== Cytoplasmic aconitate hydratase (ACO1) in Gallus gallus [Q90875] ==

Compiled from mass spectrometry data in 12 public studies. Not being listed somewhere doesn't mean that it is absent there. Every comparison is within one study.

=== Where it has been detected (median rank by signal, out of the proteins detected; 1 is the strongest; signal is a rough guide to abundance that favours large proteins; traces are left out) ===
bursa of Fabricius (Gallus gallus with Reticuloendotheliosis virus) | rank 220 of 5600 (1 study)
liver | rank 180 of 3300 (2 studies, 63 to 290)
upper beak epithelium | rank 290 of 1500 (1 study)
brain | rank 1000 of 6300 (1 study)
skeletal muscle | rank 430 of 1000 (1 study)
egg tooth | rank 560 of 1400 (1 study)
breast muscle | rank 580 of 1300 (1 study)
chondrogenic micromass culture | rank 1400 of 5900 (1 study)
DF-1 cells | rank 1100 of 2800 (1 study)
DF-1 cells (Gallus gallus with Infectious bursal disease virus) | rank 1200 of 2900 (1 study)
DT40 cells | rank 1700 of 5100 (2 studies, 1600 to 1800)
midbrain | rank 2200 of 5800 (1 study)

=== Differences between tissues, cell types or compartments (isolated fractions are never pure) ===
Gallus gallus | egg tooth vs upper beak epithelium | 3.7-fold lower (n=3)
Gallus gallus embryo cells | migrasomes (collagen) vs cell body | 1.3-fold lower (n=3)
Gallus gallus embryo cells | migrasomes (trypsin) vs cell body | 1.3-fold lower (n=2)